== Sus scrofa LAMA2, Laminin subunit alpha 2 ==

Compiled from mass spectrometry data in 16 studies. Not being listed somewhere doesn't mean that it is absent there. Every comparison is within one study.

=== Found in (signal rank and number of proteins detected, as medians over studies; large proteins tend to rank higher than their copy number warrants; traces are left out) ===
- anterior pituitary cells [#340 of 6400 (1 study)]
- endometrium [#320 of 5100 (1 study)]
- fermented sausage (Sus scrofa with Lactococcus lactis) [#220 of 1900 (1 study)]
- heart left ventricle [#330 of 2400 (2 studies, 230 to 430)]
- left atrium [#620 of 5200 (1 study)]
- right ventricle [#610 of 5000 (1 study)]
- left ventricle [#660 of 5000 (1 study)]
- heart [#470 of 2400 (1 study)]
- right atrium [#910 of 5200 (1 study)]
- skeletal muscle [#730 of 1900 (2 studies, 430 to 1000)]
- cerebrospinal fluid [#480 of 740 (1 study)]
- blood plasma [#690 of 1000 (1 study)]
- pancreas [#1900 of 6500 (2 studies, 1000 to 2700)]
- heart [#950 of 1400 (1 study)]
- granulosa cells [#1800 of 3100 (1 study)]

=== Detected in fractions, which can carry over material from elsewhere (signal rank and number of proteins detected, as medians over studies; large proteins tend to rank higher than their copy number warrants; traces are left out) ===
- heart, extracellular matrix [#39 of 530 (1 study)]

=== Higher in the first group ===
- abdominal sepsis with early APRV vs sham laparotomy — blood plasma of female Yorkshire pigs depleted of abundant proteins, 36 h into the experiment — 2.1× (n=4)

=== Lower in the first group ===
- Duchenne muscular dystrophy model (DMD exon 52 deletion) vs wild type — skeletal muscle (tibialis cranialis) of 3.5-month-old pigs — 2.2× (n=3)